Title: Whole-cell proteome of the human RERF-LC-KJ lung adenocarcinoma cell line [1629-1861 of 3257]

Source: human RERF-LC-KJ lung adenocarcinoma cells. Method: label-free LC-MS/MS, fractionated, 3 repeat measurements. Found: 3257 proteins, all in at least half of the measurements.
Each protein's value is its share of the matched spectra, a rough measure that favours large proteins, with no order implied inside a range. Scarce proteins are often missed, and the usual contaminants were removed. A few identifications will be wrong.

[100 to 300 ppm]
gene_name	protein_id	protein
ACAD9	Q9H845	Complex I assembly factor ACAD9, mitochondrial
ANK3	Q12955	Ankyrin-3
ANKRD22	Q5VYY1	Ankyrin repeat domain-containing protein 22
ANP32E	Q9BTT0	Acidic leucine-rich nuclear phosphoprotein 32 family member E
AP1M2	Q9Y6Q5	AP-1 complex subunit mu-2
ARL8B	Q9NVJ2	ADP-ribosylation factor-like protein 8B
ASAH1	Q13510	Acid ceramidase
CD59	P13987	CD59 glycoprotein
CDK5	Q00535	Cyclin-dependent kinase 5
CDK9	P50750	Cyclin-dependent kinase 9
CHMP1A	Q9HD42	Charged multivesicular body protein 1a
CNOT9	Q92600	CCR4-NOT transcription complex subunit 9
COPG2	Q9UBF2	Coatomer subunit gamma-2
CORO1C	Q9ULV4	Coronin-1C
COX5A	P20674	Cytochrome c oxidase subunit 5A, mitochondrial
CSTB	P04080	Cystatin-B
DCTN2	Q13561	Dynactin subunit 2
DCTN3	O75935	Dynactin subunit 3
DHFR	P00374	Dihydrofolate reductase
DHRS1	Q96LJ7	Dehydrogenase/reductase SDR family member 1
DNAJA2	O60884	DnaJ homolog subfamily A member 2
EIF4E	P06730	Eukaryotic translation initiation factor 4E
ENSA	O43768	Alpha-endosulfine
EXOSC4	Q9NPD3	Exosome complex component RRP41
EXOSC6	Q5RKV6	Exosome complex component MTR3
GOSR1	O95249	Golgi SNAP receptor complex member 1
GPS1	Q13098	COP9 signalosome complex subunit 1
HDDC2	Q7Z4H3	5'-deoxynucleotidase HDDC2
HMGB3	O15347	High mobility group protein B3
ITPA	Q9BY32	Inosine triphosphate pyrophosphatase
JPT1	Q9UK76	Jupiter microtubule associated homolog 1
LACTB2	Q53H82	Endoribonuclease LACTB2
LARP4	Q71RC2	La-related protein 4
M6PR	P20645	Cation-dependent mannose-6-phosphate receptor
MAN2A1	Q16706	Alpha-mannosidase 2
MRPL49	Q13405	Large ribosomal subunit protein mL49
MRPS22	P82650	Small ribosomal subunit protein mS22
MTHFD2	P13995	Bifunctional methylenetetrahydrofolate dehydrogenase/cyclohydrolase, mitochondrial
NAT10	Q9H0A0	RNA cytidine acetyltransferase
NEK9	Q8TD19	Serine/threonine-protein kinase Nek9
NUP62	P37198	Nuclear pore glycoprotein p62
PIGS	Q96S52	GPI-anchor transamidase component PIGS
PLAA	Q9Y263	Phospholipase A-2-activating protein
POLR2H	P52434	DNA-directed RNA polymerases I, II, and III subunit RPABC3
PPP1CB	P62140	Serine/threonine-protein phosphatase PP1-beta catalytic subunit
PRP4K	Q13523	Serine/threonine-protein kinase PRP4 homolog
PSMF1	Q92530	Proteasome inhibitor PI31 subunit
PSPC1	Q8WXF1	Paraspeckle component 1
RABL6	Q3YEC7	Rab-like protein 6
RDH11	Q8TC12	Retinol dehydrogenase 11
REXO2	Q9Y3B8	Oligoribonuclease, mitochondrial
RPS28	P62857	Small ribosomal subunit protein eS28
SART1	O43290	U4/U6.U5 tri-snRNP-associated protein 1
SCAF4	O95104	SR-related and CTD-associated factor 4
SCARB2	Q14108	Lysosome membrane protein 2
SF3A2	Q15428	Splicing factor 3A subunit 2
SLC25A4	P12235	ADP/ATP translocase 1
SLC26A2	P50443	Sulfate transporter
SNRNP70	P08621	U1 small nuclear ribonucleoprotein 70 kDa
SPRYD4	Q8WW59	SPRY domain-containing protein 4
STARD10	Q9Y365	START domain-containing protein 10
TM9SF4	Q92544	Transmembrane 9 superfamily member 4
TMED4	Q7Z7H5	Transmembrane emp24 domain-containing protein 4
TMEM126A	Q9H061	Transmembrane protein 126A
TMEM41B	Q5BJD5	Transmembrane protein 41B
TRIP11	Q15643	Thyroid receptor-interacting protein 11
TXNDC17	Q9BRA2	Thioredoxin domain-containing protein 17
UBQLN4	Q9NRR5	Ubiquilin-4
VTI1B	Q9UEU0	Vesicle transport through interaction with t-SNAREs homolog 1B

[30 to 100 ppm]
symbol	accession	protein_name
ABLIM1	O14639	Actin-binding LIM protein 1
ACTR1A	P61163	Alpha-centractin
ADK	P55263	Adenosine kinase
AKAP1	Q92667	A-kinase anchor protein 1, mitochondrial
AP2M1	Q96CW1	AP-2 complex subunit mu
ARFIP1	P53367	Arfaptin-1
ARHGAP1	Q07960	Rho GTPase-activating protein 1
ATP11A	P98196	Phospholipid-transporting ATPase IH
ATP5MK	Q96IX5	ATP synthase F(0) complex subunit k, mitochondrial
ATP6V1D	Q9Y5K8	V-type proton ATPase subunit D
BAD	Q92934	Bcl2-associated agonist of cell death
BAG2	O95816	BAG family molecular chaperone regulator 2
BAK1	Q16611	Bcl-2 homologous antagonist/killer
BCAS2	O75934	Pre-mRNA-splicing factor SPF27
BLOC1S5	Q8TDH9	Biogenesis of lysosome-related organelles complex 1 subunit 5
CAV1	Q03135	Caveolin-1
CCDC43	Q96MW1	Coiled-coil domain-containing protein 43
CCN1	O00622	CCN family member 1
CD151	P48509	CD151 antigen
CDC42BPB	Q9Y5S2	Serine/threonine-protein kinase MRCK beta
CHP1	Q99653	Calcineurin B homologous protein 1
CHTOP	Q9Y3Y2	Chromatin target of PRMT1 protein
CLIC4	Q9Y696	Chloride intracellular channel protein 4
CLMN	Q96JQ2	Calmin
CLPP	Q16740	ATP-dependent Clp protease proteolytic subunit, mitochondrial
COPS3	Q9UNS2	COP9 signalosome complex subunit 3
COX5B	P10606	Cytochrome c oxidase subunit 5B, mitochondrial
CRABP2	P29373	Cellular retinoic acid-binding protein 2
CSNK2B	P67870	Casein kinase II subunit beta
CTSA	P10619	Lysosomal protective protein
DDRGK1	Q96HY6	DDRGK domain-containing protein 1
DDX19A	Q9NUU7	ATP-dependent RNA helicase DDX19A
DEK	P35659	Protein DEK
DFFA	O00273	DNA fragmentation factor subunit alpha
DNAJA1	P31689	DnaJ homolog subfamily A member 1
DNAJC10	Q8IXB1	DnaJ homolog subfamily C member 10
DNAJC7	Q99615	DnaJ homolog subfamily C member 7
DPP9	Q86TI2	Dipeptidyl peptidase 9
DUSP23	Q9BVJ7	Dual specificity protein phosphatase 23
EBP	Q15125	3-beta-hydroxysteroid-Delta(8),Delta(7)-isomerase
EHD4	Q9H223	EH domain-containing protein 4
EIF2B4	Q9UI10	Translation initiation factor eIF2B subunit delta
ELAC2	Q9BQ52	Zinc phosphodiesterase ELAC protein 2
EMC4	Q5J8M3	ER membrane protein complex subunit 4
EXOC3	O60645	Exocyst complex component 3
EXOC7	Q9UPT5	Exocyst complex component 7
FAM107B	Q9H098	Protein FAM107B
FEN1	P39748	Flap endonuclease 1
GAK	O14976	Cyclin-G-associated kinase
GEMIN5	Q8TEQ6	Gem-associated protein 5
GET3	O43681	ATPase GET3
GET4	Q7L5D6	Golgi to ER traffic protein 4 homolog
GMPPA	Q96IJ6	Mannose-1-phosphate guanylyltransferase regulatory subunit alpha
HACD2	Q6Y1H2	Very-long-chain (3R)-3-hydroxyacyl-CoA dehydratase 2
HDAC2	Q92769	Histone deacetylase 2
HEXIM1	O94992	Protein HEXIM1
HID1	Q8IV36	Protein HID1
HINT3	Q9NQE9	Adenosine 5'-monophosphoramidase HINT3
HLA-B	P01889	HLA class I histocompatibility antigen, B alpha chain
HS2ST1	Q7LGA3	Heparan sulfate 2-O-sulfotransferase 1
IGF2R	P11717	Cation-independent mannose-6-phosphate receptor
IMP3	Q9NV31	U3 small nucleolar ribonucleoprotein protein IMP3
INPP4B	O15327	Inositol polyphosphate 4-phosphatase type II
KDELR2	P33947	ER lumen protein-retaining receptor 2
KDM1A	O60341	Lysine-specific histone demethylase 1A
KIF2A	O00139	Kinesin-like protein KIF2A
LCMT1	Q9UIC8	Leucine carboxyl methyltransferase 1
LIG1	P18858	DNA ligase 1
LRATD2	Q96KN1	Protein LRATD2
LRRC40	Q9H9A6	Leucine-rich repeat-containing protein 40
LSR	Q86X29	Lipolysis-stimulated lipoprotein receptor
MAGED2	Q9UNF1	Melanoma-associated antigen D2
MAPK13	O15264	Mitogen-activated protein kinase 13
MCCC2	Q9HCC0	Methylcrotonoyl-CoA carboxylase beta chain, mitochondrial
MEMO1	Q9Y316	Protein MEMO1
MLEC	Q14165	Malectin
MRPL1	Q9BYD6	Large ribosomal subunit protein uL1m
MRPL24	Q96A35	Large ribosomal subunit protein uL24m
MRPL40	Q9NQ50	Large ribosomal subunit protein mL40
MRPL41	Q8IXM3	Large ribosomal subunit protein mL41
MRPL45	Q9BRJ2	Large ribosomal subunit protein mL45
MRPS23	Q9Y3D9	Small ribosomal subunit protein mS23
MRTO4	Q9UKD2	mRNA turnover protein 4 homolog
MTPN	P58546	Myotrophin
NAV2	Q8IVL1	Neuron navigator 2
NCCRP1	Q6ZVX7	F-box only protein 50
NDUFB5	O43674	NADH dehydrogenase [ubiquinone] 1 beta subcomplex subunit 5, mitochondrial
NDUFS2	O75306	NADH dehydrogenase [ubiquinone] iron-sulfur protein 2, mitochondrial
NDUFS4	O43181	NADH dehydrogenase [ubiquinone] iron-sulfur protein 4, mitochondrial
NEBL	O76041	Nebulette
NHSL3	Q9P206	NHS-like protein 3
NIF3L1	Q9GZT8	NIF3-like protein 1
NUDT16	Q96DE0	U8 snoRNA-decapping enzyme
NUP133	Q8WUM0	Nuclear pore complex protein Nup133
OAS1	P00973	2'-5'-oligoadenylate synthase 1
OSBPL8	Q9BZF1	Oxysterol-binding protein-related protein 8
OSTF1	Q92882	Osteoclast-stimulating factor 1
OXSR1	O95747	Serine/threonine-protein kinase OSR1
PEF1	Q9UBV8	Peflin
PHPT1	Q9NRX4	14 kDa phosphohistidine phosphatase
PLOD2	O00469	Procollagen-lysine,2-oxoglutarate 5-dioxygenase 2
POLD1	P28340	DNA polymerase delta catalytic subunit
POLE3	Q9NRF9	DNA polymerase epsilon subunit 3
POLR1C	O15160	DNA-directed RNA polymerases I and III subunit RPAC1
PPP1CC	P36873	Serine/threonine-protein phosphatase PP1-gamma catalytic subunit
PPP1R11	O60927	E3 ubiquitin-protein ligase PPP1R11
PPP1R2	P41236	Protein phosphatase inhibitor 2
PPP4C	P60510	Serine/threonine-protein phosphatase 4 catalytic subunit
PRCC	Q92733	Proline-rich protein PRCC
PRKAA1	Q13131	5'-AMP-activated protein kinase catalytic subunit alpha-1
PRMT1	Q99873	Protein arginine N-methyltransferase 1
PRPF31	Q8WWY3	U4/U6 small nuclear ribonucleoprotein Prp31
PRPF40A	O75400	Pre-mRNA-processing factor 40 homolog A
PRPSAP2	O60256	Phosphoribosyl pyrophosphate synthase-associated protein 2
PSME4	Q14997	Proteasome activator complex subunit 4
PSMG1	O95456	Proteasome assembly chaperone 1
PSMG2	Q969U7	Proteasome assembly chaperone 2
PTRHD1	Q6GMV3	Putative peptidyl-tRNA hydrolase PTRHD1
PYCR2	Q96C36	Pyrroline-5-carboxylate reductase 2
QDPR	P09417	Dihydropteridine reductase
RAB27A	P51159	Ras-related protein Rab-27A
RAB4A	P20338	Ras-related protein Rab-4A
RBM25	P49756	RNA-binding protein 25
RBM3	P98179	RNA-binding protein 3
RDH13	Q8NBN7	Retinol dehydrogenase 13
RFC1	P35251	Replication factor C subunit 1
RHEB	Q15382	GTP-binding protein Rheb
RPL37A	P61513	Large ribosomal subunit protein eL43
RPS6KA3	P51812	Ribosomal protein S6 kinase alpha-3
RRAS	P10301	Ras-related protein R-Ras
S100A4	P26447	Protein S100-A4
SCP2	P22307	Sterol carrier protein 2
SEC61B	P60468	Protein transport protein Sec61 subunit beta
SLC6A6	P31641	Sodium- and chloride-dependent taurine transporter
SMAP	O00193	Small acidic protein
SNRPD3	P62318	Small nuclear ribonucleoprotein Sm D3
SNX12	Q9UMY4	Sorting nexin-12
SNX27	Q96L92	Sorting nexin-27
SPAG7	O75391	Sperm-associated antigen 7
SUCLA2	Q9P2R7	Succinate--CoA ligase [ADP-forming] subunit beta, mitochondrial
SULT2B1	O00204	Sulfotransferase 2B1
SYNJ2BP	P57105	Synaptojanin-2-binding protein
TIGAR	Q9NQ88	Fructose-2,6-bisphosphatase TIGAR
TIMM13	Q9Y5L4	Mitochondrial import inner membrane translocase subunit Tim13
TMEM205	Q6UW68	Transmembrane protein 205
TMSB10	P63313	Thymosin beta-10
TMX2	Q9Y320	Thioredoxin-related transmembrane protein 2
TRIP12	Q14669	E3 ubiquitin-protein ligase TRIP12
TRMT10C	Q7L0Y3	tRNA methyltransferase 10 homolog C
TSG101	Q99816	Tumor susceptibility gene 101 protein
TYMS	P04818	Thymidylate synthase
U2SURP	O15042	U2 snRNP-associated SURP motif-containing protein
UBAP2	Q5T6F2	Ubiquitin-associated protein 2
UBFD1	O14562	Ubiquitin domain-containing protein UBFD1
UBL4A	P11441	Ubiquitin-like protein 4A
UCHL5	Q9Y5K5	Ubiquitin carboxyl-terminal hydrolase isozyme L5
UFC1	Q9Y3C8	Ubiquitin-fold modifier-conjugating enzyme 1
UMAD1	C9J7I0	UBAP1-MVB12-associated (UMA)-domain containing protein 1
USP10	Q14694	Ubiquitin carboxyl-terminal hydrolase 10
VAMP3	Q15836	Vesicle-associated membrane protein 3
VPS13C	Q709C8	Intermembrane lipid transfer protein VPS13C
VPS50	Q96JG6	Syndetin
WASHC4	Q2M389	WASH complex subunit 4
YTHDF2	Q9Y5A9	YTH domain-containing family protein 2